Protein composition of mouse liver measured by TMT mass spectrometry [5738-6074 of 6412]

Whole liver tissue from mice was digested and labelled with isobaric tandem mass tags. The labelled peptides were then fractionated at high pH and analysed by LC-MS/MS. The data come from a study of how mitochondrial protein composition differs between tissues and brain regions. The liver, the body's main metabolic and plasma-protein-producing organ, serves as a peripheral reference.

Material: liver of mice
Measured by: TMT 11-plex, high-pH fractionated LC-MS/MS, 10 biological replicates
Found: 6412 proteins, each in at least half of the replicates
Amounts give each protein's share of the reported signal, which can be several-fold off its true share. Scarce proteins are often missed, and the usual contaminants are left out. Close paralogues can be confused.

Gimap8 — 7.8 ppm
Ndor1 — 7.8 ppm
Tlk2 — 7.8 ppm
Dhps — 7.8 ppm
Esrra — 7.8 ppm
Arhgap4 — 7.8 ppm
Cd151 — 7.8 ppm
Cd84 — 7.8 ppm
Sf3b5 — 7.8 ppm
Tsen54 — 7.8 ppm
Myadm — 7.8 ppm
Nat8f3 — 7.7 ppm
Smpd4 — 7.7 ppm
Mtmr9 — 7.7 ppm
B3GNT2 — 7.7 ppm
Ccpg1 — 7.7 ppm
Crym — 7.7 ppm
Pycr2 — 7.7 ppm
Add2 — 7.6 ppm
Wdsub1 — 7.6 ppm
Gorab — 7.6 ppm
Ulk3 — 7.6 ppm
Chmp6 — 7.6 ppm
Swi5 — 7.6 ppm
Smg5 — 7.6 ppm
Abhd5 — 7.6 ppm
Pf4 — 7.6 ppm
Tor2a — 7.6 ppm
Manbal — 7.6 ppm
Arntl — 7.6 ppm
Abcc9 — 7.6 ppm
P01644 – Ig kappa chain V-V region HP R16.7 — 7.5 ppm
Mmrn1 — 7.5 ppm
Txndc11 — 7.5 ppm
Timm17a — 7.5 ppm
Yif1a — 7.5 ppm
Tmem260 — 7.5 ppm
Maff — 7.5 ppm
Rnf2 — 7.5 ppm
Men1 — 7.5 ppm
Clec16a — 7.5 ppm
Yipf3 — 7.5 ppm
Atf7ip — 7.5 ppm
Slx9 — 7.4 ppm
Shroom3 — 7.4 ppm
Ankrd52 — 7.4 ppm
Rps6kb1 — 7.4 ppm
mKIAA0357 — 7.3 ppm
Hyal2 — 7.3 ppm
Atg9a — 7.3 ppm
Tdrkh — 7.3 ppm
Lrch1 — 7.3 ppm
Slc22a27 — 7.3 ppm
Adprm — 7.3 ppm
Mob2 — 7.3 ppm
Col15a1 — 7.3 ppm
Klhdc10 — 7.3 ppm
Npr1 — 7.3 ppm
Fra10ac1 — 7.3 ppm
Psen1 — 7.2 ppm
Irf2bp1 — 7.2 ppm
Ppp1r9a — 7.2 ppm
Gpr155 — 7.2 ppm
Ing4 — 7.2 ppm
F7 — 7.2 ppm
Cep43 — 7.2 ppm
Ercc5 — 7.2 ppm
Nfkb2 — 7.2 ppm
Zfp384 — 7.2 ppm
Stx2 — 7.2 ppm
Tram1 — 7.2 ppm
Nod1 — 7.2 ppm
Mea1 — 7.1 ppm
Dapk2 — 7.1 ppm
Pi4kb — 7.1 ppm
Phldb1 — 7.1 ppm
P3h1 — 7.1 ppm
Gp1ba — 7.1 ppm
Malsu1 — 7.1 ppm
Marchf7 — 7.1 ppm
Snrk — 7.1 ppm
Naa40 — 7 ppm
Fnbp4 — 7 ppm
Cep170 — 7 ppm
Cdc42bpa — 7 ppm
Ablim2 — 7 ppm
Ankrd50 — 7 ppm
Whr1 — 7 ppm
Fbll1 — 6.9 ppm
Nedd4l — 6.9 ppm
Siglec1 — 6.9 ppm
Clk3 — 6.9 ppm
Gxylt1 — 6.9 ppm
Alg9 — 6.9 ppm
Vcam1 — 6.9 ppm
Fmc1 — 6.9 ppm
Rab31 — 6.9 ppm
Rspry1 — 6.9 ppm
Cox11 — 6.9 ppm
St3gal3 — 6.8 ppm
2210016L21Rik — 6.8 ppm
Txnl4b — 6.8 ppm
Nudcd3 — 6.8 ppm
Nagpa — 6.8 ppm
Khdc4 — 6.8 ppm
Atp11b — 6.8 ppm
Slc20a2 — 6.8 ppm
Gtf3c2 — 6.8 ppm
F8a — 6.7 ppm
Cdc27 — 6.7 ppm
Cutal — 6.7 ppm
Gtf2h1 — 6.7 ppm
Yrdc — 6.7 ppm
Znf512 — 6.7 ppm
Setd6 — 6.7 ppm
Angel2 — 6.7 ppm
Urm1 — 6.7 ppm
Ccnk — 6.7 ppm
Pias1 — 6.6 ppm
Cwf19l2 — 6.6 ppm
Gdpgp1 — 6.6 ppm
Gtf3c5 — 6.6 ppm
Cdk7 — 6.6 ppm
Fgd4 — 6.6 ppm
Degs1 — 6.6 ppm
Trpc4ap — 6.5 ppm
Mylpf — 6.5 ppm
Rassf8 — 6.5 ppm
Dock6 — 6.5 ppm
Fap — 6.5 ppm
Hsd3b2 — 6.5 ppm
Focad — 6.5 ppm
Tfe3 — 6.5 ppm
Nom1 — 6.5 ppm
Zfp91 — 6.5 ppm
Tmem168 — 6.5 ppm
Tsc22d4 — 6.5 ppm
Slc12a9 — 6.5 ppm
Rapgef1 — 6.5 ppm
Rbfa — 6.5 ppm
Cnot7 — 6.5 ppm
Rps27 — 6.5 ppm
Pum2 — 6.5 ppm
Nf1 — 6.5 ppm
Sec11c — 6.5 ppm
Rbms3 — 6.4 ppm
Spout1 — 6.4 ppm
OTTMUSWSBG00059297 — 6.4 ppm
Ppp1r37 — 6.4 ppm
Arl5b — 6.4 ppm
Apba3 — 6.4 ppm
Fgfr4 — 6.4 ppm
Wdr89 — 6.4 ppm
Qars — 6.3 ppm
Nfkbib — 6.3 ppm
Brms1 — 6.3 ppm
Wwox — 6.3 ppm
Cd34 — 6.3 ppm
Plxnc1 — 6.3 ppm
Mad2l1 — 6.2 ppm
Mettl1 — 6.2 ppm
Fam13a — 6.2 ppm
Nr2c2ap — 6.2 ppm
Tdrp — 6.2 ppm
Plcb4 — 6.2 ppm
Med12 — 6.2 ppm
Fam76a — 6.2 ppm
Rhd — 6.1 ppm
Cfap36 — 6.1 ppm
Wwp2 — 6.1 ppm
Serpina7 — 6.1 ppm
Rchy1 — 6.1 ppm
Lrsam1 — 6.1 ppm
Retnlg — 6.1 ppm
Hscb — 6.1 ppm
Smn1 — 6 ppm
Sms — 6 ppm
Sgsh — 6 ppm
Ncf1 — 6 ppm
Rbfox2 — 6 ppm
Ano6 — 6 ppm
Vezt — 6 ppm
Arhgap31 — 6 ppm
Cxxc1 — 6 ppm
Dhrs13 — 6 ppm
Thap11 — 5.9 ppm
Retreg2 — 5.9 ppm
Txndc15 — 5.9 ppm
Gmpr — 5.9 ppm
C9orf72 — 5.9 ppm
Trio — 5.9 ppm
Gstp2 — 5.9 ppm
Nol10 — 5.9 ppm
Camsap2 — 5.9 ppm
2810459M11Rik — 5.8 ppm
Glmp — 5.8 ppm
Leng8 — 5.8 ppm
Fntb — 5.8 ppm
Tbc1d22a — 5.8 ppm
Aar2 — 5.8 ppm
Fem1b — 5.8 ppm
Nek1 — 5.8 ppm
Tsc22d2 — 5.8 ppm
Zcrb1 — 5.7 ppm
Pdss2 — 5.7 ppm
Ptpn21 — 5.7 ppm
Ddx19b — 5.7 ppm
Rufy2 — 5.7 ppm
Rgp1 — 5.7 ppm
Tmem63a — 5.7 ppm
Kif3a — 5.7 ppm
Ltbp4 — 5.6 ppm
Tubgcp4 — 5.6 ppm
Gfap — 5.6 ppm
Setd1a — 5.6 ppm
Dpm3 — 5.6 ppm
env — 5.6 ppm
Agap3 — 5.6 ppm
Zscan26 — 5.6 ppm
Ddhd1 — 5.6 ppm
Ssbp3 — 5.6 ppm
Cadm3 — 5.5 ppm
Slc4a2 — 5.5 ppm
Xaf1 — 5.5 ppm
Dcun1d2 — 5.5 ppm
Dlc1 — 5.5 ppm
Arhgef40 — 5.5 ppm
Arf1 — 5.5 ppm
Arl6ip4 — 5.4 ppm
Ttc32 — 5.4 ppm
Pank3 — 5.4 ppm
Xiap — 5.4 ppm
Tmsb4x — 5.4 ppm
Gon7 — 5.4 ppm
Irf2 — 5.4 ppm
Ripk2 — 5.4 ppm
Ncf4 — 5.4 ppm
Cyhr1 — 5.4 ppm
Impdh1 — 5.4 ppm
Med1 — 5.4 ppm
Ttc33 — 5.4 ppm
Dnah8 — 5.4 ppm
Clca3a1 — 5.4 ppm
Madd — 5.3 ppm
Emc9 — 5.3 ppm
Tnnc2 — 5.3 ppm
Endod1 — 5.3 ppm
Amy2a5 — 5.3 ppm
Med22 — 5.3 ppm
Ehbp1 — 5.3 ppm
Snx24 — 5.3 ppm
Arl6 — 5.3 ppm
Ireb2 — 5.2 ppm
Slc39a4 — 5.2 ppm
Ehmt1 — 5.2 ppm
Usp34 — 5.2 ppm
Gtpbp3 — 5.2 ppm
Anapc5 — 5.2 ppm
Srd5a1 — 5.2 ppm
Bak1 — 5.2 ppm
Impa2 — 5.2 ppm
Clec1b — 5.2 ppm
Ankrd27 — 5.1 ppm
Camp — 5.1 ppm
Morc2a — 5.1 ppm
Vps54 — 5.1 ppm
Rbm34 — 5.1 ppm
Scaf1 — 5 ppm
Supt20 — 5 ppm
Gm45208 — 5 ppm
Tbp — 5 ppm
Smc5 — 5 ppm
Rasal2 — 5 ppm
Scamp2 — 5 ppm
Kctd12b — 5 ppm
Gga2 — 5 ppm
Nbn — 4.9 ppm
Skp1 — 4.9 ppm
Pop4 — 4.9 ppm
Ift20 — 4.9 ppm
Dnajc9 — 4.9 ppm
Dnajc16 — 4.9 ppm
Ppdpf — 4.8 ppm
Crtc3 — 4.8 ppm
Polr2m — 4.8 ppm
Rpain — 4.8 ppm
Dnajc12 — 4.8 ppm
Nfkbia — 4.8 ppm
Ttpal — 4.8 ppm
Pfkfb2 — 4.8 ppm
Slc30a10 — 4.8 ppm
Itgam — 4.8 ppm
Fyb2 — 4.8 ppm
C1qa — 4.7 ppm
Arhgef2 — 4.7 ppm
Gm15294 — 4.7 ppm
Mpeg1 — 4.7 ppm
Rsf1 — 4.7 ppm
Nme6 — 4.7 ppm
Myof — 4.7 ppm
Rcor3 — 4.7 ppm
Polr3a — 4.7 ppm
Spin1 — 4.6 ppm
Kidins220 — 4.6 ppm
Gm7694 — 4.6 ppm
Cttnbp2nl — 4.6 ppm
Srcap — 4.6 ppm
Dnmbp — 4.6 ppm
Rhbdd1 — 4.6 ppm
F630007L15Rik — 4.6 ppm
Ap5s1 — 4.6 ppm
Khnyn — 4.6 ppm
Nudt18 — 4.6 ppm
Ptgfrn — 4.6 ppm
Ahcyl2 — 4.6 ppm
Def8 — 4.5 ppm
Setdb1 — 4.5 ppm
Stat5a — 4.5 ppm
Mapk12 — 4.5 ppm
Gpn1 — 4.5 ppm
Cyp2c38 — 4.5 ppm
Casp9 — 4.4 ppm
Ctu1 — 4.4 ppm
Dapk3 — 4.4 ppm
Prrc2b — 4.4 ppm
Igf2bp2 — 4.4 ppm
Rab33b — 4.3 ppm
Sparc — 4.3 ppm
Kifc3 — 4.3 ppm
Slu7 — 4.3 ppm
Eci3 — 4.3 ppm
Srpk2 — 4.3 ppm
Ctbp2 — 4.3 ppm
Cd300lg — 4.3 ppm
Marf1 — 4.2 ppm
Rpap1 — 4.2 ppm
Rprd1a — 4.2 ppm